narX, Nitrate/nitrite sensor protein NarX, Escherichia coli

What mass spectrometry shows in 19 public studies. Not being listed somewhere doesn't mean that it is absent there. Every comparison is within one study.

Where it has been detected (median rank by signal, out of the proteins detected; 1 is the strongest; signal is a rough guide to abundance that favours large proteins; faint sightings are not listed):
• cultured cells	no. 1300 of 2300 (12 studies, middle half 1200 to 1500)
• cultured cells (Escherichia coli with Escherichia virus T7)	no. 1600 of 2700 (1 study)
• biofilm	no. 1600 of 2300 (1 study)

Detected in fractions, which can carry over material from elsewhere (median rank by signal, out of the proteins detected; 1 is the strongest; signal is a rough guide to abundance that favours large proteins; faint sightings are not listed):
• cultured cells, membrane vesicles, gradient fraction 4	no. 210 of 2000 (1 study)
• cultured cells, membrane vesicles, gradient fraction 3	no. 210 of 1600 (1 study)
• cultured cells, membrane vesicles, gradient fraction 5	no. 270 of 2000 (1 study)
• cultured cells, membrane vesicles, gradient fraction 2	no. 170 of 760 (1 study)
• cultured cells, membrane vesicles, gradient fraction 6	no. 330 of 2000 (1 study)
• cultured cells, membranes	no. 400 of 2000 (1 study)
• cultured cells, membrane vesicles, gradient fraction 7	no. 420 of 2000 (1 study)
• cultured cells, protein aggregates	no. 470 of 2400 (1 study)
• cultured cells, membrane vesicles, gradient fraction 11	no. 490 of 1900 (1 study)
• cultured cells, membrane vesicles, gradient fraction 8	no. 550 of 2000 (1 study)

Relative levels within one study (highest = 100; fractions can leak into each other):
• fractions of cultured cells: membrane vesicles, gradient fraction 4 100, membrane vesicles, gradient fraction 3 91, membrane vesicles, gradient fraction 5 75, membrane vesicles, gradient fraction 2 63, down to membrane vesicles 32
• fractions of cultured cells: Tris/SDS-soluble fraction 100, Tris/Triton X-100-soluble fraction 55

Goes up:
• fur deletion vs wild type, anaerobic growth [uropathogenic Escherichia coli CFT073 cells grown in MOPS glucose minimal medium]: 1.9-fold (n=3)

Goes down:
• human serum vs RPMI medium, 2 h [Escherichia coli clinical strain B36 cells]: 1.7-fold (n=6)
• hfq deletion vs wild type [Escherichia coli K-12 MG1655 cells grown in Gutnick minimal medium and nitrogen-starved for 24 h]: 1.6-fold (n=3)
• 5x rnpA49 amplification vs rnpA49 parent, both at 40 C [Escherichia coli K-12 MG1655 cultures]: 1.4-fold (n=2)

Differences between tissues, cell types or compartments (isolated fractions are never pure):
• Tris/Triton X-100-soluble fraction vs Tris-soluble fraction [Escherichia coli K-12 MG1655 cells grown in LB to early stationary phase]: quantified only in Triton-soluble (n=3)
• Tris/SDS-soluble fraction vs Tris-soluble fraction [Escherichia coli K-12 MG1655 cells grown in LB to early stationary phase]: quantified only in SDS-soluble (n=3)